## Ixodes ricinus A0A090XC04, Coiled-coil tumor protein d52

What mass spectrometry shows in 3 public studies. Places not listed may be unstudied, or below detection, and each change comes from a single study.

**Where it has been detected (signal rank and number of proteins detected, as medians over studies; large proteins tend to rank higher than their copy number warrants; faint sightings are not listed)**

* midgut — rank 370 of 820 (3 studies, 370 to 380)

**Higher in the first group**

* 4 days after detachment vs unfed [midgut of adult female Ixodes ricinus ticks]: 6.1-fold (n=3)
* 6 days after detachment vs unfed [midgut of adult female Ixodes ricinus ticks]: 6.5-fold (n=3)
* 11 days after detachment vs unfed [midgut of adult female Ixodes ricinus ticks]: 5.9-fold (n=3)

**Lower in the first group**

* 3 days of feeding vs unfed [midgut of adult female Ixodes ricinus ticks]: 2-fold (n=3)